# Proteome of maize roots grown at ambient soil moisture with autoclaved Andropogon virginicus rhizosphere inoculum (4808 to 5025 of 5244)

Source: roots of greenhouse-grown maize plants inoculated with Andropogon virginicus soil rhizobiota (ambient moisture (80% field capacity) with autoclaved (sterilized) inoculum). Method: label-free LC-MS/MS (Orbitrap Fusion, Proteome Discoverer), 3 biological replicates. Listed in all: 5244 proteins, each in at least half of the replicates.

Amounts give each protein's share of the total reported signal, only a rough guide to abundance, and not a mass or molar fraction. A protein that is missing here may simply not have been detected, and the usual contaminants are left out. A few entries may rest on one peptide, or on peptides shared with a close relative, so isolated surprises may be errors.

Rank	Gene or accession	Protein name	Abundance (ppm)	Detected in
4808	UGPA_0	UTP--glucose-1-phosphate uridylyltransferase	2.5	3/3
4809	ZEAMMB73_Zm00001d027354	submitted name: Mitochondrial inner membrane protein OXA1	2.5	3/3
4810	K4JBV4	submitted name: GeBP-type transcription factor	2.5	3/3
4811	B4FCF9	Peptidyl-prolyl cis-trans isomerase	2.5	3/3
4812	B6TWZ6	3'-5' exonuclease domain-containing protein	2.5	3/3
4813	ZEAMMB73_Zm00001d026647	Pre-mRNA cleavage factor Im 25 kDa subunit	2.5	3/3
4814	B6STS1	Transmembrane protein 147	2.5	2/3
4815	LOC100276763	submitted name: CD2-binding protein-related	2.5	3/3
4816	LOC100191250	submitted name: Phosphoglycerate mutase-like protein	2.5	2/3
4817	pco103560(319)	submitted name: Protein P21	2.5	2/3
4818	A0A317Y7R4	submitted name: NDR1/HIN1-like protein 3	2.5	2/3
4819	ZEAMMB73_Zm00001d022330	submitted name: ATP12 ATPase	2.4	3/3
4820	LOC100276087	Uncharacterized protein	2.4	3/3
4821	ZEAMMB73_Zm00001d001903	submitted name: Carboxylesterase SOBER1	2.4	3/3
4822	ZEAMMB73_Zm00001d034817	submitted name: Serine/threonine protein phosphatase 2A 59 kDa regulatory subunit B' eta isoform	2.4	3/3
4823	CBF5_0	submitted name: H/ACA ribonucleoprotein complex subunit 4	2.4	3/3
4824	LOC100501482	submitted name: Trehalose-6-phosphate synthase13	2.4	3/3
4825	A0A317YC93	submitted name: Succinate dehydrogenase subunit 3-2, mitochondrial	2.4	3/3
4826	ISU1_0	Iron-sulfur cluster assembly protein	2.4	3/3
4827	B6U212	submitted name: ADP-ribosylation factor-like protein 8A	2.4	3/3
4828	LOC103648739	submitted name: DnaJ domain	2.4	3/3
4829	LOC100284943	Glycosyltransferase	2.4	2/3
4830	ZEAMMB73_Zm00001d024325	Protein-serine/threonine phosphatase	2.4	3/3
4831	DES2_3	submitted name: Fatty acid desaturase DES2	2.4	2/3
4832	YTHDF2_0	submitted name: YTH domain-containing family protein 2	2.4	3/3
4833	ZEAMMB73_Zm00001d043647	submitted name: Testis intracellular mediator protein	2.4	3/3
4834	LOC100304003	Uncharacterized protein	2.4	2/3
4835	LOC100193201	submitted name: RNA-binding (RRM/RBD/RNP motifs) family protein	2.4	3/3
4836	ZEAMMB73_Zm00001d053627	submitted name: Peptidase C13 family	2.4	2/3
4837	ZEAMMB73_Zm00001d046554	submitted name: Copine-1	2.4	3/3
4838	ZEAMMB73_Zm00001d043083	submitted name: PIN-formed protein14	2.4	3/3
4839	Os01g0710700	Phospholipase A1	2.4	2/3
4840	SEC62_1	Translocation protein SEC62	2.4	3/3
4841	B6TJP8	submitted name: Charged multivesicular body protein 2a	2.3	3/3
4842	A0A3L6F053	submitted name: Extra-large guanine nucleotide-binding protein 3	2.3	3/3
4843	GIF2	submitted name: GIF2	2.3	3/3
4844	LOC100191245	Saposin B-type domain-containing protein	2.3	3/3
4845	B6U4R0	submitted name: AER	2.3	3/3
4846	DIR5	Dirigent protein	2.3	3/3
4847	ZEAMMB73_Zm00001d028546	submitted name: SH3 domain-containing protein	2.3	2/3
4848	LEC	submitted name: Lectin	2.3	3/3
4849	B4F955	Mitochondrial fission protein ELM1	2.3	3/3
4850	LOC100282831	submitted name: Benzoxazinone synthesis13	2.3	2/3
4851	LOC100277932	submitted name: Cytochrome c-2	2.3	3/3
4852	B6TDY7	Ribosomal RNA-processing protein 40	2.3	3/3
4853	LOC542687	Non-specific serine/threonine protein kinase	2.3	3/3
4854	LOC103636586	submitted name: Pentatricopeptide repeat-containing protein mitochondrial	2.3	3/3
4855	ZEAMMB73_Zm00001d045206	submitted name: Caffeoyl CoA O-methyltransferase2	2.3	2/3
4856	LOC103653993	Outer envelope membrane protein 7	2.3	3/3
4857	A0A3L6FF98	submitted name: Putative glutathione S-transferase GSTU6	2.3	3/3
4858	LOC100192799	submitted name: Tetratricopeptide repeat (TPR)-like superfamily protein	2.3	3/3
4859	ZEAMMB73_Zm00001d046706	submitted name: Dihydroflavonol-4-reductase	2.3	3/3
4860	RRP4	submitted name: Exosome complex component RRP4	2.3	2/3
4861	ZEAMMB73_Zm00001d048584	submitted name: Thioesterase family protein	2.3	2/3
4862	ZEAMMB73_Zm00001d045109	submitted name: Putative homeodomain-like transcription factor superfamily protein	2.2	3/3
4863	ZEAMMB73_Zm00001d007053	Vesicle transport protein	2.2	3/3
4864	LOC100273650	submitted name: Putative carboxylesterase 8	2.2	3/3
4865	ZEAMMB73_Zm00001d047426	Peptidylprolyl isomerase	2.2	3/3
4866	ZEAMMB73_Zm00001d052225	Uncharacterized protein	2.2	3/3
4867	ZEAMMB73_Zm00001d047235	Carboxypeptidase	2.2	3/3
4868	ZEAMMB73_Zm00001d013384	submitted name: Plant/MUD21-2 protein	2.2	3/3
4869	LOC100277290	Cytochrome b-c1 complex subunit 6	2.2	3/3
4870	B6SZY2	submitted name: Blight-associated protein p12	2.2	3/3
4871	LOC100382506	H(+)-exporting diphosphatase	2.2	3/3
4872	LOC100382006	AMP deaminase	2.2	2/3
4873	LOC100281572	submitted name: BEL1-like homeodomain protein 3	2.2	3/3
4874	srp30	submitted name: ASF/SF2-like pre-mRNA splicing factor SRP30'	2.2	2/3
4875	FLOT1_0	Flotillin-like	2.2	3/3
4876	TFCB_1	submitted name: Tubulin-folding cofactor B	2.2	3/3
4877	ZEAMMB73_Zm00001d034658	submitted name: Tubulin gamma-2 chain	2.2	3/3
4878	LOC100272872	submitted name: Galactokinase	2.2	2/3
4879	ZEAMMB73_Zm00001d044317	SHSP domain-containing protein	2.2	3/3
4880	LOC100283330	submitted name: V-type proton ATPase subunit D	2.2	3/3
4881	LOC103629816	submitted name: ATP/GTP-binding protein family	2.2	3/3
4882	B6TNX0	submitted name: Annexin A7	2.2	2/3
4883	ZEAMMB73_Zm00001d016615	submitted name: Protein BONZAI 2	2.2	3/3
4884	PDIL5-2_1	submitted name: Protein disulfide isomerase-like 5-2	2.2	3/3
4885	Zm00014a_038856	Glabrous enhancer-binding protein-like DBD domain-containing protein	2.2	3/3
4886	C0PE75	UBA domain-containing protein	2.2	3/3
4887	ZEAMMB73_Zm00001d002711	submitted name: Serine racemase	2.2	3/3
4888	rf2d	submitted name: Aldehyde dehydrogenase5	2.1	3/3
4889	B6TUT1	submitted name: NF-180	2.1	3/3
4890	ZEAMMB73_Zm00001d024715	Protein-tyrosine-phosphatase	2.1	2/3
4891	LOC100282878	Diphosphomevalonate decarboxylase	2.1	3/3
4892	LOC100272664	Uncharacterized protein	2.1	3/3
4893	A0A3L6FKN9	submitted name: Uncharacterized protein	2.1	3/3
4894	PMEI9_1	submitted name: Pectinesterase inhibitor 9	2.1	3/3
4895	A0A3L6DP09	submitted name: Uncharacterized protein	2.1	2/3
4896	RFC4	submitted name: Replication factor C subunit 4	2.1	3/3
4897	LOC100278643	Cytochrome b-c1 complex subunit 6	2.1	3/3
4898	MARC2_2	submitted name: Mitochondrial amidoxime reducing component 2	2.1	3/3
4899	L-FNRI	Ferredoxin--NADP reductase, chloroplastic	2.1	2/3
4900	LOC100382702	submitted name: Mitochondrial inner membrane protein OXA1	2.1	2/3
4901	B4F888	Protein kinase domain-containing protein	2.1	3/3
4902	rps1	submitted name: Ribosomal protein S1	2.1	3/3
4903	hsbp1	submitted name: Heat shock factor-binding protein 1	2.1	2/3
4904	PVA11_1	submitted name: Vesicle-associated protein 1-1	2.1	3/3
4905	B6U9C7	submitted name: Zn-finger, RanBP-type, containing protein	2.1	3/3
4906	Zm00014a_027255	Uncharacterized protein	2.1	2/3
4907	ZEAMMB73_Zm00001d021301	Lon protease homolog 2, peroxisomal	2.1	3/3
4908	ZEAMMB73_Zm00001d028034	submitted name: Tetratricopeptide repeat (TPR)-like superfamily protein	2.1	3/3
4909	ZEAMMB73_Zm00001d008827	submitted name: Putative choline kinase 2	2.1	3/3
4910	LOC103626013	submitted name: Protein CDC73-like protein	2.1	3/3
4911	LOC103634783	Transmembrane protein 214-A	2.1	3/3
4912	LOC100284758	submitted name: S-adenosyl-L-methionine-dependent methyltransferase superfamily protein	2.1	2/3
4913	LOC100282944	submitted name: Nucleic acid binding protein	2.1	2/3
4914	ZEAMMB73_Zm00001d009351	submitted name: Phytanoyl-CoA dioxygenase	2	2/3
4915	VATE_0	submitted name: V-type proton ATPase subunit E	2	3/3
4916	RCF3_2	submitted name: RNA-binding KH domain-containing protein RCF3	2	3/3
4917	LOC100384159	Coatomer subunit beta	2	3/3
4918	ZEAMMB73_Zm00001d014112	submitted name: Actin-related protein 7	2	2/3
4919	LOC100285425	submitted name: Calcineurin subunit B	2	3/3
4920	ZEAMMB73_Zm00001d024717	Uncharacterized protein	2	3/3
4921	ZEAMMB73_Zm00001d021950	submitted name: RNA-binding (RRM/RBD/RNP motifs) family protein	2	3/3
4922	LOC542217	Alpha-mannosidase	2	3/3
4923	LOC100283104	submitted name: Cortical cell-delineating protein	2	3/3
4924	LOC103653932	submitted name: Calcium dependent protein kinase7	2	3/3
4925	B6T8H5	Uncharacterized protein	2	3/3
4926	B4FUG5	D-fructose-1,6-bisphosphate 1-phosphohydrolase	2	3/3
4927	ZEAMMB73_Zm00001d043841	submitted name: Katanin p60 ATPase-containing subunit A1	2	2/3
4928	B6TXT0	submitted name: Tropinone reductase 2	2	3/3
4929	ZEAMMB73_Zm00001d013339	Uncharacterized protein	2	3/3
4930	ZEAMMB73_Zm00001d040070	submitted name: UPF0451 C17orf61-like protein	2	2/3
4931	LOC100272309	submitted name: Ubiquitin-conjugating enzyme 15	2	3/3
4932	ZEAMMB73_Zm00001d011096	submitted name: Argonaute1	2	2/3
4933	Os01g0760600	Aspartate aminotransferase	2	2/3
4934	ZEAMMB73_Zm00001d027982	submitted name: Protein DETOXIFICATION 27	1.9	3/3
4935	ZEAMMB73_Zm00001d007679	submitted name: Sister-chromatid cohesion protein 3	1.9	3/3
4936	ZEAMMB73_Zm00001d009745	DNA damage-binding protein 1	1.9	3/3
4937	ZEAMMB73_Zm00001d049690	submitted name: Putative cytochrome P450 superfamily protein	1.9	3/3
4938	ZEAMMB73_Zm00001d051254	submitted name: (+)-neomenthol dehydrogenase	1.9	3/3
4939	LOC100282530	submitted name: Pre-mRNA-splicing factor ISY1	1.9	2/3
4940	LOC100279534	Glucosidase 2 subunit beta	1.9	2/3
4941	LOC100193046	Transmembrane protein	1.9	3/3
4942	LOC100272770	submitted name: Nucleotide/sugar transporter family protein	1.9	3/3
4943	Q41898	ATP synthase subunit epsilon, mitochondrial	1.9	3/3
4944	ZEAMMB73_Zm00001d003839	Uncharacterized protein	1.9	3/3
4945	Zm00014a_028749	submitted name: Putative LRR receptor-like serine/threonine-protein kinase	1.9	3/3
4946	Q53AV6	submitted name: Putative zinc finger protein ZF2	1.9	3/3
4947	B6TJJ8	submitted name: 50S ribosomal protein L21	1.9	2/3
4948	ZEAMMB73_Zm00001d009776	submitted name: Translation initiation factor IF-2	1.9	3/3
4949	Zm00014a_043001	submitted name: Succinate dehydrogenase assembly factor 2, mitochondrial	1.9	3/3
4950	LOC100191689	submitted name: Ribosomal protein L18e/L15 superfamily protein	1.9	2/3
4951	Zm00014a_040360	NAD(P)-binding Rossmann-fold superfamily protein	1.9	3/3
4952	B6T385	SLL1 protein	1.9	3/3
4953	LOC103632085	submitted name: RNA-binding (RRM/RBD/RNP motifs) family protein	1.9	3/3
4954	ZEAMMB73_Zm00001d019600	submitted name: E3 ubiquitin-protein ligase	1.8	3/3
4955	ZEAMMB73_Zm00001d037490	Uncharacterized protein	1.8	2/3
4956	Zm00014a_026086	DUF538 family protein	1.8	2/3
4957	LOC100381521	Protein disulfide-isomerase	1.8	3/3
4958	ZEAMMB73_Zm00001d024869	submitted name: 3-isopropylmalate dehydratase large subunit	1.8	3/3
4959	ZEAMMB73_Zm00001d024960	submitted name: Bowman-Birk type trypsin inhibitor	1.8	3/3
4960	B4FIG9	C3H1-type domain-containing protein	1.8	2/3
4961	LOC100282176	submitted name: Ubiquitin fusion degradation protein 1	1.8	3/3
4962	LOC100304252	submitted name: THO complex subunit 1	1.8	3/3
4963	ZEAMMB73_Zm00001d037731	submitted name: Succinate--CoA ligase	1.8	2/3
4964	LOC606475	submitted name: RNA-binding protein cabeza	1.8	3/3
4965	A0A317Y5N0	submitted name: Cold-regulated 413 plasma membrane protein 2	1.8	2/3
4966	RLK902_3	submitted name: Putative inactive receptor kinase RLK902	1.8	3/3
4967	B6U8Y6	EMB514	1.8	3/3
4968	ZEAMMB73_Zm00001d035622	submitted name: Selenium-binding protein 3	1.8	3/3
4969	Zm00014a_013906	Uncharacterized protein	1.8	3/3
4970	ZEAMMB73_Zm00001d008529	Aspergillus nuclease S(1)	1.8	2/3
4971	ZEAMMB73_Zm00001d024998	Acetyl-CoA carboxylase	1.8	2/3
4972	ZEAMMB73_Zm00001d050928	SWI/SNF-like complex subunit BAF250 C-terminal domain-containing protein	1.8	3/3
4973	A0A1D6F1Q5	submitted name: Uncharacterized protein	1.7	3/3
4974	B6TJW3	Cytidine deaminase	1.7	3/3
4975	ZEAMMB73_Zm00001d001953	submitted name: Protein IQ-DOMAIN 32	1.7	3/3
4976	LOC100283844	Eukaryotic translation initiation factor 3 subunit J	1.7	3/3
4977	AsnS3	Asparagine synthetase [glutamine-hydrolyzing]	1.7	2/3
4978	LOC100282024	submitted name: Plant-specific domain TIGR01627 family protein	1.7	3/3
4979	LOC103630362	Isopentenyl-diphosphate Delta-isomerase	1.7	3/3
4980	LOC103627703	submitted name: GDSL esterase/lipase	1.7	2/3
4981	FQR1_4	NAD(P)H dehydrogenase (quinone)	1.7	3/3
4982	At1g48100_0	submitted name: Polygalacturonase	1.7	2/3
4983	Zm00014a_037232	Vacuolar protein sorting-associated protein 62	1.7	3/3
4984	At3g28510	submitted name: AAA-ATPase	1.7	3/3
4985	A0A3L6EKE6	Glycosyltransferase	1.7	2/3
4986	A0A3L6FMA3	submitted name: IST1-like protein	1.7	3/3
4987	ZEAMMB73_Zm00001d006910	DUF4057 domain-containing protein	1.7	3/3
4988	A0A317Y817	Peptidylprolyl isomerase	1.7	3/3
4989	LOC100276771	Uncharacterized protein	1.7	3/3
4990	ZEAMMB73_Zm00001d013039	submitted name: Photosystem I subunit d1	1.7	2/3
4991	Zm00014a_001526	Uncharacterized protein	1.7	3/3
4992	LOC100216677	submitted name: Vacuolar protein sorting-associated protein 20 homolog 2	1.7	2/3
4993	B6TFG1	submitted name: NADP-dependent oxidoreductase P1	1.7	2/3
4994	LOC109943418	submitted name: Membrane steroid-binding protein 1	1.7	3/3
4995	LOC100279878	submitted name: UDP-N-acetylglucosamine diphosphorylase 2	1.7	3/3
4996	ZEAMMB73_Zm00001d005913	Carboxypeptidase	1.7	2/3
4997	Zm00014a_039838	Uncharacterized protein	1.7	3/3
4998	ZEAMMB73_Zm00001d044127	submitted name: Putative transcription factor	1.7	3/3
4999	C0PKD7	VPS28 C-terminal domain-containing protein	1.7	3/3
5000	B4G1Q8	Dicarboxylate transporter 2.1, chloroplastic	1.7	3/3
5001	LOC100273455	submitted name: Lysine histidine transporter 2	1.7	2/3
5002	Zm00014a_029676	submitted name: Tetratricopeptide repeat protein 1	1.6	3/3
5003	A0A3L6DTJ6	submitted name: Factor of DNA methylation 1	1.6	3/3
5004	LOC100281621	submitted name: BTB/POZ domain-containing protein	1.6	3/3
5005	LOC100284094	submitted name: SNF4	1.6	3/3
5006	LOC100192769	submitted name: Pre-mRNA-splicing factor cwc15	1.6	3/3
5007	B6SX86	Succinate dehydrogenase assembly factor 4, mitochondrial	1.6	3/3
5008	MSRB3	Peptide-methionine (R)-S-oxide reductase	1.6	2/3
5009	A0A317YCZ5	H(+)/Pi cotransporter	1.6	2/3
5010	LOC103652828	DUF538 family protein	1.6	3/3
5011	GSTU6_4	submitted name: Putative glutathione S-transferase GSTU6	1.6	3/3
5012	Zm00014a_042663	Uncharacterized protein	1.6	3/3
5013	CDKF-1_1	submitted name: Cyclin-dependent kinase F-1	1.6	3/3
5014	ZEAMMB73_Zm00001d017324	submitted name: Replication protein A 32 kDa subunit A	1.6	2/3
5015	ZEAMMB73_Zm00001d018734	submitted name: Pathogenesis-related protein 1	1.6	3/3
5016	AHA6_0	Plasma membrane ATPase	1.6	2/3
5017	UGT92A1_2	Glycosyltransferase	1.6	2/3
5018	ZEAMMB73_Zm00001d034365	submitted name: Syntaxin 121	1.6	2/3
5019	ZEAMMB73_Zm00001d047092	submitted name: ARF guanine-nucleotide exchange factor GNOM	1.6	2/3
5020	LOC100279227	submitted name: Putative AGC protein kinase family protein	1.6	3/3
5021	ZEAMMB73_Zm00001d052624	submitted name: Regulator of chromosome condensation (RCC1) family protein	1.6	3/3
5022	LOC100217168	GrpE protein homolog	1.6	3/3
5023	MAPK1	Mitogen-activated protein kinase	1.6	2/3
5024	Zm00014a_011571	Beta-adaptin-like protein	1.6	3/3
5025	LOC103646296	submitted name: Inactive LRR receptor-like serine/threonine-protein kinase BIR2	1.6	3/3